Drosophila melanogaster Dmel\CG6805 (Uncharacterized protein, isoform B) [A0A0B4K7D8]

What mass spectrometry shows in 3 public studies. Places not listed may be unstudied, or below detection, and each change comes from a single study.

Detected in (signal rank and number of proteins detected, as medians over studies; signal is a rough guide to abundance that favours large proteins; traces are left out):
- head — #890 of 3800 (1 study)
- prepupa — #3100 of 6900 (1 study)
- larva — #3200 of 5000 (1 study)

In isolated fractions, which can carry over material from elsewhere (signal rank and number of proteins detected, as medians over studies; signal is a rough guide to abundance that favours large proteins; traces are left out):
- L2-4 cells, final pellet — #680 of 3300 (1 study)
- L2-4 cells, membranes — #850 of 3900 (1 study)